Cavia porcellus RAB35 (RAB35, member RAS oncogene family)

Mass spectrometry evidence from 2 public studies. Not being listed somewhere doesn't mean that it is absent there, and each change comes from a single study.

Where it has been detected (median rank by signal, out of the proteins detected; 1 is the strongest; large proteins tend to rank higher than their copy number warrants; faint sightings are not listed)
- choroid — no. 1600 of 6700 (1 study)
- cochlea — no. 810 of 1300 (1 study)
- retina — no. 1900 of 6600 (1 study)
- sclera — no. 2200 of 6100 (1 study)